Homo sapiens PRKAR2B (cAMP-dependent protein kinase type II-beta regulatory subunit) (entries 1 to 274 of 548)

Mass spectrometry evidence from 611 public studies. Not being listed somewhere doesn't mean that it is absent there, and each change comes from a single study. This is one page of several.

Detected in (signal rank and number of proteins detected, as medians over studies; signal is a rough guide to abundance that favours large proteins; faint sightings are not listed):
* AMO-1 cells	rank 250 of 5300 (1 study)
* cortical neurons	rank 170 of 2200 (1 study)
* cortical plate	rank 190 of 2600 (1 study)
* adipocytes	rank 250 of 3700 (2 studies, 190 to 320)
* perirhinal cortex	rank 300 of 4900 (1 study)
* neurons	rank 340 of 5800 (1 study)
* entorhinal cortex	rank 320 of 4800 (1 study)
* premotor cortex	rank 290 of 3700 (1 study)
* hippocampal graft (Homo sapiens with Mus musculus)	rank 420 of 7600 (1 study)
* temporal cortex	rank 370 of 4800 (2 studies, 340 to 400)
* cerebral cortex	rank 370 of 4600 (6 studies, 290 to 530)
* iPSC-derived dopaminergic neurons	rank 530 of 8800 (1 study)
* middle temporal gyrus	rank 320 of 3200 (1 study)
* visceral adipose tissue	rank 270 of 2300 (3 studies, 210 to 340)
* subcutaneous adipose tissue	rank 330 of 3100 (4 studies, 92 to 450)
* ovary	rank 370 of 3600 (2 studies, 360 to 370)
* CA1 region of hippocampus	rank 460 of 5300 (1 study)
* amygdala	rank 280 of 1700 (1 study)
* sensorimotor cortex	rank 390 of 3200 (1 study)
* iPSC-derived midbrain dopaminergic neurons	rank 580 of 6800 (2 studies, 560 to 610)
* iPSC-derived neurons	rank 590 of 6900 (5 studies, 250 to 2600)
* subplate	rank 220 of 830 (1 study)
* cortical organoids	rank 550 of 4900 (4 studies, 110 to 1600)
* occipital cortex	rank 500 of 3800 (1 study)
* thoracic aorta	rank 670 of 6800 (1 study)
* temporal lobe	rank 500 of 3800 (1 study)
* hippocampus	rank 530 of 4100 (4 studies, 340 to 720)
* spinal cord	rank 240 of 820 (1 study)
* induced neurons	rank 650 of 5900 (5 studies, 490 to 2900)
* parietal cortex	rank 510 of 3700 (1 study)
* cerebellar cortex	rank 250 of 790 (1 study)
* iPSC-derived cortical neurons	rank 660 of 5500 (2 studies, 69 to 1200)
* double-positive cells	rank 680 of 5800 (1 study)
* cerebellar white matter	rank 270 of 890 (1 study)
* platelets	rank 510 of 3100 (7 studies, 330 to 680)
* frontal cortex	rank 550 of 3500 (6 studies, 330 to 840)
* striatum	rank 300 of 840 (1 study)
* dorsolateral prefrontal cortex	rank 560 of 2800 (1 study)
* olfactory bulb	rank 590 of 3000 (2 studies, 430 to 740)
* brain	rank 730 of 4700 (5 studies, 590 to 1700)
* medulloblastoma tumor	rank 1000 of 8300 (1 study)
* prefrontal cortex	rank 450 of 1600 (3 studies, 370 to 580)
* Ramos cells	rank 830 of 5500 (4 studies, 720 to 2700)
* granulosa cells	rank 730 of 4000 (4 studies, 630 to 910)
* motor cortex	rank 650 of 3000 (1 study)
* brain parenchyma	rank 280 of 570 (1 study)
* retina	rank 760 of 4100 (2 studies, 640 to 880)
* blood platelets	rank 560 of 1900 (3 studies, 460 to 1100)
* cardiac organoids	rank 940 of 5200 (2 studies, 810 to 1100)
* substantia nigra	rank 760 of 3200 (4 studies, 540 to 1600)
* white matter	rank 690 of 2600 (5 studies, 360 to 1600)
* cerebral organoids	rank 1000 of 5700 (8 studies, middle half 520 to 1300)
* medulloblastoma	rank 1200 of 7700 (2 studies, 980 to 1500)
* endothelial cells	rank 920 of 4300 (1 study)
* mammary xenograft tumor (Homo sapiens with Mus musculus)	rank 1300 of 8100 (1 study)
* NLF cells	rank 880 of 3600 (1 study)
* cancer-associated fibroblasts	rank 1200 of 6700 (2 studies, 1200 to 1300)
* midbrain organoids	rank 1000 of 4400 (2 studies, 200 to 1800)
* dentate gyrus	rank 1100 of 4900 (1 study)
* right atrium	rank 1100 of 5200 (2 studies, 1100 to 1200)
* iPSC-derived cardioids	rank 1100 of 4600 (1 study)
* urinary bladder	rank 1100 of 4600 (1 study)
* adrenal gland	rank 1300 of 6300 (3 studies, 1100 to 1800)
* placenta	rank 790 of 2500 (1 study)
* lymph node perfusate	rank 610 of 1500 (1 study)
* brainstem	rank 1000 of 4000 (1 study)
* skull	rank 1100 of 4200 (2 studies, 810 to 1300)
* follicular fluid	rank 510 of 980 (1 study)
* testis	rank 1000 of 3900 (2 studies, 610 to 1400)
* hematopoietic stem cells	rank 1000 of 3500 (1 study)
* telencephalic organoids	rank 1300 of 5900 (1 study)
* breast	rank 910 of 2600 (5 studies, 500 to 2100)
* peripheral blood mononuclear cells	rank 1400 of 6300 (3 studies, 1100 to 3100)
* IGROV1 cells	rank 1300 of 5200 (1 study)
* right atrial appendage	rank 1100 of 3900 (1 study)
* HEL cells	rank 1400 of 5500 (1 study)
* brain organoids (Homo sapiens with Oropouche virus)	rank 1300 of 5200 (1 study)
* pancreatic neuroendocrine neoplasm	rank 1500 of 7000 (1 study)
* brown adipocytes	rank 1000 of 3100 (1 study)
* left ventricle myocardium	rank 970 of 2700 (2 studies, 870 to 1100)
* Ewing sarcoma cells	rank 1600 of 7300 (1 study)
* internal thoracic artery endothelial cells	rank 1000 of 3000 (1 study)
* DKFZ-BT40 cells	rank 1400 of 5600 (1 study)
* neural progenitor cells	rank 1400 of 5700 (5 studies, 1000 to 3400)
* HEK293 Flp-In cells	rank 1700 of 8400 (1 study)
* blood	rank 1100 of 3400 (1 study)
* coronary artery endothelial cells	rank 1200 of 3900 (4 studies, 980 to 1600)
* left atrium	rank 1400 of 5300 (1 study)
* olfactory mucosa	rank 1100 of 3300 (1 study)
* lung microvascular endothelial cells	rank 1300 of 4600 (1 study)
* soleus muscle	rank 1500 of 5800 (1 study)
* Burkitt lymphoma tumor	rank 1400 of 4900 (1 study)
* melanoma	rank 1700 of 7300 (3 studies, 1200 to 1800)
* vertebra	rank 1500 of 5700 (1 study)
* aortic endothelial cells	rank 1600 of 6100 (2 studies, 1000 to 2100)
* glomerulus	rank 870 of 1900 (3 studies, 660 to 2000)
* coronary artery	rank 600 of 880 (1 study)
* differentiated SH-SY5Y cells	rank 740 of 1300 (1 study)
* glomeruli	rank 1300 of 3800 (2 studies, 1100 to 1400)
* K562 cells	rank 1600 of 6000 (22 studies, middle half 1400 to 2100)
* anterior lens capsule	rank 1500 of 5500 (1 study)
* endothelial colony forming cells	rank 1900 of 8300 (1 study)
* skull bone marrow	rank 1400 of 4300 (1 study)
* differentiated neural progenitor cells	rank 1600 of 5900 (1 study)
* iPSC-derived neural cells	rank 1900 of 8300 (1 study)
* UT-7 cells	rank 1600 of 5900 (1 study)
* bone marrow plasma cells	rank 1300 of 3900 (1 study)
* synovial membrane	rank 1700 of 7000 (1 study)
* SH-SY5Y cells	rank 1800 of 7100 (15 studies, middle half 1200 to 2400)
* brain microvascular endothelial cells	rank 1500 of 4900 (5 studies, 1100 to 1800)
* medulla oblongata	rank 1200 of 2900 (1 study)
* HFFF-TERT fibroblasts (Homo sapiens with human cytomegalovirus)	rank 1700 of 5800 (1 study)
* BE(2)-C cells	rank 1600 of 5400 (2 studies, 960 to 2300)
* Flp-In 293 cells	rank 1900 of 7700 (1 study)
* ventricular zone	rank 1100 of 2600 (1 study)
* pluripotent stem cell-derived neurons	rank 1400 of 4100 (1 study)
* cardiac endothelial cells	rank 2000 of 8400 (1 study)
* neuroblastoma cells	rank 1400 of 3800 (1 study)
* placental villi	rank 1300 of 3200 (1 study)
* MCF10A cells	rank 2100 of 8400 (2 studies, 2000 to 2100)
* bile duct	rank 1500 of 4600 (1 study)
* iPSC-derived macrophages	rank 2200 of 9100 (1 study)
* dermal lymphatic endothelial cells	rank 1600 of 4600 (1 study)
* colon submucosa/wall	rank 1200 of 3000 (1 study)
* adrenal medulla	rank 1100 of 2400 (1 study)
* anus	rank 1200 of 2600 (1 study)
* iPSC-derived neuronal cells	rank 2000 of 7600 (1 study)
* prostate	rank 1200 of 2500 (2 studies, 1100 to 1300)
* heart left ventricle	rank 1500 of 4300 (4 studies, 1200 to 1700)
* fibroblasts (Homo sapiens with Murine respirovirus)	rank 2000 of 7300 (1 study)
* left ventricle	rank 1700 of 5000 (5 studies, 1500 to 2000)
* heart	rank 1400 of 3500 (4 studies, 880 to 1700)
* cerebellum	rank 1400 of 3700 (5 studies, 1200 to 2200)
* left atrial appendage	rank 1100 of 2200 (1 study)
* colorectal cancer organoids	rank 1900 of 6400 (1 study)
* placental villi (Homo sapiens with Zika virus)	rank 1400 of 3200 (1 study)
* pelvis	rank 1800 of 5400 (1 study)
* tonsil	rank 1500 of 3600 (2 studies, 1200 to 1700)
* NBL-S cells	rank 1500 of 3900 (1 study)
* MD55A3 cells	rank 2200 of 7700 (1 study)
* frontal lobe	rank 1300 of 3000 (1 study)
* exocrine pancreas	rank 2000 of 6700 (1 study)
* EA.hy926 cells	rank 2200 of 7900 (2 studies, 1300 to 3100)
* placenta barrier model	rank 2100 of 7000 (1 study)
* Hs 578T cells	rank 1900 of 5500 (1 study)
* vertebra bone marrow	rank 1900 of 5400 (1 study)
* SK-N-SH cells (Homo sapiens with Severe acute respiratory syndrome coronavirus 2)	rank 1700 of 4600 (1 study)
* interventricular septum	rank 1900 of 5400 (1 study)
* NB1 cells	rank 2300 of 8300 (2 studies, 2000 to 2600)
* TT cells	rank 2300 of 8100 (1 study)
* DKFZ-BT66 cells	rank 1900 of 5700 (1 study)
* JHOC-5 cells	rank 2100 of 6900 (2 studies, 1100 to 3200)
* semen	rank 1100 of 1800 (1 study)
* pancreatic islets	rank 1700 of 4700 (3 studies, 1400 to 1800)
* right ventricle myocardium	rank 1300 of 2600 (1 study)
* fibroblasts	rank 2100 of 7000 (2 studies, 2000 to 2300)
* craniopharyngioma	rank 1500 of 3600 (1 study)
* prostate tumor xenograft	rank 1000 of 1500 (1 study)
* kidney endothelial cells	rank 2400 of 8500 (1 study)
* trophectoderm-like cells	rank 2400 of 8600 (1 study)
* HFFF-TERT fibroblasts	rank 2200 of 6900 (2 studies, 1700 to 2700)
* NCI-H660 cells	rank 2600 of 9500 (1 study)
* SK-N-BE(2) cells (Homo sapiens with Human alphaherpesvirus 3)	rank 2000 of 5600 (1 study)
* GSC456 glioblastoma stem cells	rank 2200 of 7000 (1 study)
* skin	rank 1600 of 3600 (2 studies, 1400 to 1700)
* colorectal tumor	rank 2700 of 10000 (1 study)
* MCF7-TR cells	rank 1500 of 3100 (1 study)
* brain endothelial cells	rank 2500 of 8500 (1 study)
* HFFF-TERT fibroblasts (Homo sapiens with Human betaherpesvirus 5)	rank 2300 of 7000 (2 studies)
* pelvis bone marrow	rank 2000 of 5500 (1 study)
* A2780 cells	rank 2300 of 7300 (3 studies, 2200 to 4600)
* lung endothelial cells	rank 2500 of 8500 (1 study)
* liver endothelial cells	rank 2500 of 8400 (1 study)
* HUVEC	rank 2400 of 7500 (4 studies, 1100 to 2900)
* jejunal mucosa	rank 2200 of 6400 (1 study)
* SK-N-SH cells (Homo sapiens with Japanese encephalitis virus)	rank 1600 of 3200 (1 study)
* SK-N-SH cells	rank 1600 of 3300 (1 study)
* iPSC-derived cardiomyocytes	rank 2200 of 6000 (7 studies, 1300 to 4300)
* fibroblasts (Homo sapiens with Human betaherpesvirus 5)	rank 2300 of 6900 (1 study)
* HFFF-TERT fibroblasts (Homo sapiens with Vaccinia virus)	rank 2300 of 6900 (2 studies, 1800 to 2800)
* NCI-H1650 cells	rank 1600 of 3300 (1 study)
* SK-N-SH cells (Homo sapiens with West Nile virus)	rank 1600 of 3200 (1 study)
* bone marrow reticulocytes	rank 1200 of 1700 (1 study)
* SK-N-BE(2) cells	rank 2300 of 6600 (2 studies, 2000 to 2700)
* KCNR cells	rank 2700 of 8700 (1 study)
* stem cell-derived cardiomyocyte aggregates	rank 1800 of 4000 (1 study)
* MEG-01 cells	rank 2500 of 7300 (2 studies, 1600 to 3400)
* colon mucosa	rank 1800 of 3700 (4 studies, 1500 to 2900)
* induced pluripotent stem cells	rank 2500 of 7500 (16 studies, middle half 2100 to 3100)
* breast tumor	rank 2000 of 4700 (4 studies, 1400 to 2300)
* HEL92.1.7 cells	rank 2200 of 5800 (1 study)
* kidney tubulointerstitium	rank 2400 of 6800 (1 study)
* pancreatic stroma	rank 1300 of 2000 (1 study)
* SK-N-BE(2)-C cells	rank 2100 of 4700 (1 study)
* iPSC-derived retinal pigment epithelium	rank 2700 of 7600 (1 study)
* fibroblasts (Homo sapiens with human cytomegalovirus)	rank 2500 of 6600 (1 study)
* mitral valve	rank 1700 of 3000 (1 study)
* blood outgrowth endothelial cells	rank 2800 of 8300 (1 study)
* pancreatic tumor	rank 2800 of 8200 (2 studies, 2800 to 2900)
* MDA-MB-468 cells	rank 3000 of 8800 (2 studies, 2200 to 3800)
* myocardium	rank 1700 of 2800 (1 study)
* NT2-D1 cells	rank 2200 of 4800 (1 study)
* VCaP cells	rank 2600 of 6300 (2 studies, 2500 to 2600)
* umbilical vein endothelial cells	rank 2500 of 5900 (3 studies, 1400 to 2500)
* kidney tubules	rank 2300 of 5000 (1 study)
* glioblastoma tumor	rank 1800 of 3100 (1 study)
* OCI-AML3 cells	rank 2200 of 4300 (3 studies, 1900 to 2700)
* A375 cells	rank 2700 of 6800 (5 studies, 1700 to 4900)
* liver sinusoidal endothelial cells	rank 2800 of 6800 (1 study)
* prostate cancer cells	rank 3100 of 8400 (2 studies, 2100 to 4000)
* neutrophils	rank 2400 of 5000 (1 study)
* neural stem cells	rank 3100 of 8400 (2 studies, 2600 to 3500)
* MDA-MB-231 cells	rank 2700 of 6400 (5 studies, 2000 to 6100)
* endometrium	rank 2100 of 4000 (1 study)
* kidney cortex	rank 2300 of 4600 (2 studies, 2000 to 2600)
* SET-2 cells	rank 2600 of 5900 (1 study)
* AML blasts	rank 2600 of 5800 (2 studies, 2200 to 3000)
* diffuse intrinsic pontine glioma cells	rank 1700 of 2600 (1 study)
* mobilized peripheral blood CD34+ cells	rank 3100 of 8300 (1 study)
* kidney organoids	rank 2200 of 4200 (1 study)
* mature monocyte-derived dendritic cells (Homo sapiens with human herpesvirus 1)	rank 2100 of 3800 (1 study)
* embryoid bodies	rank 2900 of 7200 (1 study)
* lung	rank 2600 of 5800 (5 studies, 1000 to 3500)
* T47D cells	rank 2400 of 4800 (1 study)
* MOLT-4 cells	rank 2600 of 5600 (2 studies, 2200 to 3000)
* glioblastoma cells	rank 2900 of 7200 (3 studies, 2300 to 3600)
* A673 cells	rank 2800 of 6300 (1 study)
* pericytes (Homo sapiens with Human immunodeficiency virus 1 with Severe acute respiratory syndrome coronavirus 2)	rank 2800 of 6500 (1 study)
* iPSC-derived endothelial cells	rank 2900 of 6700 (1 study)
* pericytes	rank 2800 of 6500 (1 study)
* dermal microvascular endothelial cells	rank 2800 of 6500 (1 study)
* cardiac microtissue	rank 2000 of 3300 (1 study)
* colon	rank 2400 of 4400 (5 studies, 1400 to 2700)
* MAST109 cells	rank 3300 of 8700 (1 study)
* pericytes (Homo sapiens with Severe acute respiratory syndrome coronavirus 2)	rank 2900 of 6500 (1 study)
* high-grade glioma	rank 2400 of 4600 (1 study)
* pancreas	rank 2700 of 5500 (2 studies, 2500 to 2800)
* HEK293 cells	rank 3000 of 7100 (30 studies, middle half 2700 to 4100)
* NIH:OVCAR-3 cells	rank 2500 of 4900 (1 study)
* femoral artery	rank 2200 of 3600 (1 study)
* KGN cells	rank 2300 of 4100 (1 study)
* brainstem organoids	rank 2000 of 3000 (1 study)
* SK-MEL-28 cells	rank 3800 of 11000 (1 study)
* iPS cells	rank 3100 of 7100 (2 studies, 2100 to 4000)
* paraganglioma	rank 2100 of 3500 (1 study)
* monocyte-derived macrophages	rank 2700 of 5500 (2 studies, 2500 to 3000)
* BT40 cells	rank 2500 of 4600 (1 study)
* head and neck squamous cell carcinoma tumor	rank 3500 of 9200 (1 study)
* LNCaP AI cells	rank 3000 of 6700 (1 study)
* LNCaP cells	rank 3000 of 6400 (4 studies, 2700 to 3400)
* SK-OV-3 cells	rank 2600 of 4900 (1 study)
* exocrine pancreas parenchyma	rank 2800 of 5900 (1 study)
* T-REx-293 cells	rank 3100 of 7100 (2 studies, 2700 to 3500)
* iPSC-derived cardiac cells	rank 3100 of 6800 (1 study)
* DAOY cells	rank 2900 of 5900 (2 studies, 1900 to 3900)
* Ishikawa cells	rank 3100 of 6800 (1 study)
* iPSC-derived astrocytes	rank 3100 of 6800 (4 studies, 1900 to 3300)
* ovarian carcinoma	rank 2500 of 4400 (1 study)
* IMR-32 cells	rank 2100 of 3200 (1 study)
* U937 cells	rank 3100 of 6400 (1 study)
* renal proximal tubular epithelial cells	rank 3100 of 6400 (1 study)
* renal proximal tubular epithelial cells (Homo sapiens with BK polyomavirus)	rank 3100 of 6400 (1 study)
* ES-2 cells	rank 2700 of 4800 (1 study)
* foreskin fibroblasts	rank 3300 of 7200 (1 study)
* esophagus	rank 3000 of 5800 (3 studies, 2300 to 3600)
* thyroid gland	rank 2500 of 4000 (1 study)
* Mast97 cells	rank 3700 of 8700 (1 study)
* CD34+ bone marrow cells	rank 2500 of 4100 (1 study)
* BT-474 cells	rank 3400 of 7300 (2 studies, 2400 to 4300)
* OVSAHO cells	rank 2800 of 5000 (1 study)
* KURAMOCHI cells	rank 2800 of 5100 (1 study)
* iPSC-derived microglia	rank 3200 of 6500 (1 study)
* kidney	rank 2600 of 4200 (4 studies, 1900 to 4000)
* MIA PaCa-2 cells	rank 3100 of 6100 (3 studies, 2900 to 4100)